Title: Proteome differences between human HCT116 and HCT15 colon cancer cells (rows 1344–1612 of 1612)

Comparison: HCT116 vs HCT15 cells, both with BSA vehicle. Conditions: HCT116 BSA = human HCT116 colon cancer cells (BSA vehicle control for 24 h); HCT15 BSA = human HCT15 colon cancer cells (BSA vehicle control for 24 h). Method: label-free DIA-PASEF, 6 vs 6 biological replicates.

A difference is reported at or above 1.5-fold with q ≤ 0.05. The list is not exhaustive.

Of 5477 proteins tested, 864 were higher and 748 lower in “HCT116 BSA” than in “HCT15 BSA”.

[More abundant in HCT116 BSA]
ASF1A: 1.6×, 6/6 agree; MFF: 1.6×, 6/6 agree; ARHGDIA: 1.6×, 6/6 agree; SPRYD7: 1.6×, 6/6 agree; PLEC: 1.6×, 6/6 agree; GCSH: 1.6×, 3/3 agree; MPP7: 1.6×, 6/6 agree; NDUFA4: 1.6×, 6/6 agree; RRS1: 1.6×, 6/6 agree; ASCC3: 1.6×, 6/6 agree; CDC123: 1.6×, 6/6 agree; MRPL35: 1.6×, 6/6 agree; TBK1: 1.6×, 6/6 agree; AKAP8L: 1.6×, 6/6 agree; ABCC1: 1.6×, 6/6 agree; YKT6: 1.6×, 6/6 agree; CRYZL1: 1.6×, 6/6 agree; ITGA6: 1.6×, 6/6 agree; PTCD1: 1.6×, 6/6 agree; RETSAT: 1.6×, 6/6 agree; GCLM: 1.6×, 6/6 agree; PDLIM5: 1.6×, 6/6 agree; BRAP: 1.6×, 6/6 agree; SMN1: 1.6×, 6/6 agree.
MRPL42: 1.6×, 3/3 agree; ESF1: 1.6×, 6/6 agree; CETN3: 1.6×, 6/6 agree; SMARCD2: 1.6×, 6/6 agree; ALDOC: 1.6×, 6/6 agree; SPTLC2: 1.6×, 6/6 agree; PARN: 1.6×, 6/6 agree; EHD4: 1.6×, 6/6 agree; PDCL3: 1.6×, 6/6 agree; MRPL58: 1.6×, 6/6 agree; UBE2M: 1.6×, 6/6 agree; CSK: 1.6×, 6/6 agree; ACYP1: 1.6×, 6/6 agree; PIK3R2: 1.6×, 6/6 agree; EEF1AKMT2: 1.6×, 5/6 agree; MRPL4: 1.6×, 6/6 agree; ACOT7: 1.6×, 6/6 agree; UNC45A: 1.6×, 6/6 agree; TSEN54: 1.6×, 6/6 agree; MRPL19: 1.6×, 6/6 agree; STX10: 1.6×, 6/6 agree; CKAP5: 1.6×, 6/6 agree; SNX30: 1.6×, 6/6 agree; OS9: 1.6×, 6/6 agree.
NDC80: 1.6×, 6/6 agree; WDR36: 1.6×, 6/6 agree; TRIP10: 1.6×, 6/6 agree; FBXW11: 1.6×, 6/6 agree; CWF19L1: 1.6×, 6/6 agree; TSEN2: 1.6×, 6/6 agree; ALYREF: 1.6×, 6/6 agree; DNAJA1: 1.6×, 6/6 agree; DHX38: 1.6×, 6/6 agree; HSP90AB2P: 1.6×, 5/5 agree; MAP4K4: 1.6×, 6/6 agree; BCCIP: 1.6×, 6/6 agree; PINX1: 1.6×, 6/6 agree; MTX1: 1.6×, 6/6 agree; SIRT5: 1.6×, 6/6 agree; CSNK2B: 1.6×, 6/6 agree; ACOT9: 1.6×, 6/6 agree; MRPS5: 1.6×, 6/6 agree; CEP55: 1.6×, 5/6 agree; P4HB: 1.6×, 6/6 agree; AGK: 1.6×, 6/6 agree; ENOSF1: 1.6×, 6/6 agree; SUCLG2: 1.6×, 6/6 agree; MGST1: 1.6×, 5/6 agree.
RPRD1A: 1.6×, 6/6 agree; DDX39A: 1.6×, 6/6 agree; SPC25: 1.6×, 6/6 agree; SAP30BP: 1.6×, 6/6 agree; POLE2: 1.6×, 6/6 agree; BAG3: 1.6×, 6/6 agree; MRPL21: 1.6×, 6/6 agree; AARSD1: 1.6×, 6/6 agree; SCPEP1: 1.6×, 6/6 agree; TOMM70: 1.6×, 6/6 agree; CHUK: 1.6×, 6/6 agree; NUCB1: 1.6×, 6/6 agree; ABT1: 1.6×, 6/6 agree; MPHOSPH10: 1.6×, 6/6 agree; SLC25A32: 1.6×, 6/6 agree; ACADS: 1.6×, 6/6 agree; CIB1: 1.6×, 6/6 agree; EDRF1: 1.6×, 6/6 agree; MRPL15: 1.6×, 6/6 agree; PHGDH: 1.5×, 6/6 agree; MRPL2: 1.5×, 6/6 agree; MT-ND1: 1.5×, 6/6 agree; UACA: 1.5×, 6/6 agree; RBM19: 1.5×, 6/6 agree.
ATP5PF: 1.5×, 5/6 agree; RABGAP1L: 1.5×, 5/5 agree; CWC27: 1.5×, 6/6 agree; SNRPGP15/SNRPG: 1.5×, 6/6 agree; GCC1: 1.5×, 6/6 agree; TK1: 1.5×, 6/6 agree; THG1L: 1.5×, 6/6 agree; HEATR6: 1.5×, 6/6 agree; COX5A: 1.5×, 6/6 agree; AAR2: 1.5×, 6/6 agree; BPTF: 1.5×, 6/6 agree; RPS19BP1: 1.5×, 6/6 agree; C8orf33: 1.5×, 6/6 agree; PHKA2: 1.5×, 6/6 agree; MRPL39: 1.5×, 6/6 agree; GIPC1: 1.5×, 6/6 agree; NUDCD1: 1.5×, 6/6 agree; SEC13: 1.5×, 6/6 agree; NDUFA12: 1.5×, 6/6 agree; TBC1D17: 1.5×, 5/6 agree; NCOR2: 1.5×, 5/6 agree; COX4I1: 1.5×, 6/6 agree; MCAT: 1.5×, 6/6 agree; PHPT1: 1.5×, 3/3 agree.
RFC4: 1.5×, 6/6 agree; KLC3: 1.5×, 6/6 agree; LARP7: 1.5×, 6/6 agree; DDX24: 1.5×, 6/6 agree; SAFB: 1.5×, 5/6 agree; NUDC: 1.5×, 6/6 agree; PPIH: 1.5×, 6/6 agree; ENDOD1: 1.5×, 6/6 agree; DCTPP1: 1.5×, 6/6 agree; PUM3: 1.5×, 6/6 agree; HLA-A: 1.5×, 6/6 agree; PLS3: 1.5×, 6/6 agree; NLRP2: 1.5×, 6/6 agree; KIAA1671: 1.5×, 6/6 agree; LRRC59: 1.5×, 6/6 agree; SGTA: 1.5×, 6/6 agree; MVB12A: 1.5×, 4/4 agree; SUMO2: 1.5×, 6/6 agree; ADSL: 1.5×, 6/6 agree; UBQLN4: 1.5×, 6/6 agree; TUBB3: 1.5×, 6/6 agree; COX6A1: 1.5×, 6/6 agree; EIF6: 1.5×, 6/6 agree; GALK1: 1.5×, 6/6 agree.
DDX28: 1.5×, 6/6 agree; MRPL3: 1.5×, 6/6 agree; RNGTT: 1.5×, 6/6 agree; YIF1B: 1.5×, 6/6 agree; XRCC4: 1.5×, 6/6 agree; SLX9: 1.5×, 6/6 agree; AKT2: 1.5×, 6/6 agree; DDX47: 1.5×, 6/6 agree; MRPL55: 1.5×, 6/6 agree; LSM14B: 1.5×, 6/6 agree; NFIC: 1.5×, 6/6 agree; SMNDC1: 1.5×, 6/6 agree; UBXN6: 1.5×, 5/5 agree; WDR45B: 1.5×, 6/6 agree; EBNA1BP2: 1.5×, 5/6 agree; DDX51: 1.5×, 6/6 agree; CASKIN2: 1.5×, 6/6 agree; SNF8: 1.5×, 6/6 agree; SNU13: 1.5×, 5/6 agree; HIBCH: 1.5×, 6/6 agree; MRPL49: 1.5×, 5/6 agree; NDUFA7: 1.5×, 6/6 agree; NDUFC2: 1.5×, 6/6 agree; COX5B: 1.5×, 5/6 agree.
KPNA2: 1.5×, 6/6 agree; LPCAT4: 1.5×, 6/6 agree; TLE3: 1.5×, 6/6 agree; NOP16: 1.5×, 6/6 agree.

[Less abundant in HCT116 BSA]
MGAT1: 1.6×, 6/6 agree; ZC3H4: 1.6×, 6/6 agree; LIG4: 1.6×, 3/3 agree; STAU2: 1.6×, 6/6 agree; INPPL1: 1.6×, 6/6 agree; NUDT4: 1.6×, 6/6 agree; STK38: 1.6×, 6/6 agree; LARP1: 1.6×, 6/6 agree; GOLGB1: 1.6×, 6/6 agree; LRCH1: 1.6×, 6/6 agree; PCYOX1: 1.6×, 6/6 agree; NFRKB: 1.6×, 5/5 agree; IGF2BP3: 1.6×, 6/6 agree; QTRT1: 1.6×, 6/6 agree; ERAP1: 1.6×, 6/6 agree; SLC25A12: 1.6×, 6/6 agree; FUCA2: 1.6×, 6/6 agree; TOR1B: 1.6×, 6/6 agree; DNA2: 1.6×, 2/2 agree; WIPF2: 1.6×, 6/6 agree; IRGQ: 1.5×, 6/6 agree; MGST3: 1.5×, 6/6 agree; YEATS4: 1.5×, 6/6 agree; NDUFAF4: 1.5×, 6/6 agree; VMA21: 1.5×, 6/6 agree; TMX4: 1.5×, 6/6 agree; DHX36: 1.5×, 6/6 agree.
MANF: 1.5×, 6/6 agree; SARG: 1.5×, 3/3 agree; WDR18: 1.5×, 6/6 agree; PCYT1A: 1.5×, 6/6 agree; EMC2: 1.5×, 6/6 agree; MELK: 1.5×, 6/6 agree; CAD: 1.5×, 6/6 agree; GINS3: 1.5×, 6/6 agree; EMC10: 1.5×, 6/6 agree; ADAM10: 1.5×, 6/6 agree; DYNC1LI2: 1.5×, 6/6 agree; PGRMC2: 1.5×, 6/6 agree; SLC44A1: 1.5×, 6/6 agree; ERO1A: 1.5×, 6/6 agree; EIF2B3: 1.5×, 6/6 agree; LRRC1: 1.5×, 6/6 agree; EIF2B5: 1.5×, 6/6 agree; AHCYL1: 1.5×, 6/6 agree; RNASEH2C: 1.5×, 6/6 agree; SURF2: 1.5×, 6/6 agree; HACD2: 1.5×, 6/6 agree; PNKP: 1.5×, 6/6 agree; GOLGA5: 1.5×, 6/6 agree; GCC2: 1.5×, 6/6 agree; TMEM33: 1.5×, 6/6 agree; WBP11: 1.5×, 6/6 agree; TP53RK: 1.5×, 6/6 agree.
NCAPG2: 1.5×, 6/6 agree; TMT1B: 1.5×, 6/6 agree; GINS1: 1.5×, 6/6 agree; RARS2: 1.5×, 6/6 agree; ERBB2: 1.5×, 5/5 agree; ASPSCR1: 1.5×, 6/6 agree; TMEM165: 1.5×, 6/6 agree; MAP3K20: 1.5×, 6/6 agree; NUCB2: 1.5×, 6/6 agree; MTMR3: 1.5×, 6/6 agree; WASHC5: 1.5×, 6/6 agree; CHMP4A: 1.5×, 6/6 agree; NUP88: 1.5×, 6/6 agree; FAIM: 1.5×, 5/5 agree; OSBP: 1.5×, 6/6 agree; RIPK1: 1.5×, 6/6 agree; STK26: 1.5×, 6/6 agree; CCN1: 1.5×, 6/6 agree; CARS2: 1.5×, 6/6 agree; SRPRA: 1.5×, 6/6 agree; CASTOR2: 1.5×, 5/5 agree; GSPT1: 1.5×, 6/6 agree; COMMD9: 1.5×, 6/6 agree; KIF20B: 1.5×, 6/6 agree; LENG1: 1.5×, 5/5 agree; SEC22B: 1.5×, 6/6 agree; BCAR1: 1.5×, 6/6 agree.
PCBD1: 1.5×, 6/6 agree; PRKAR2A: 1.5×, 6/6 agree; CTPS1: 1.5×, 6/6 agree; LETMD1: 1.5×, 5/6 agree; LBR: 1.5×, 6/6 agree; SREK1: 1.5×, 6/6 agree; WNK1: 1.5×, 6/6 agree; GPC1: 1.5×, 5/6 agree; TPM1: 1.5×, 5/6 agree; THOC7: 1.5×, 5/6 agree; TIMELESS: 1.5×, 6/6 agree; PHF8: 1.5×, 4/5 agree; PDIA4: 1.5×, 6/6 agree; P4HA2: 1.5×, 6/6 agree; PGM2: 1.5×, 6/6 agree; NOL9: 1.5×, 6/6 agree.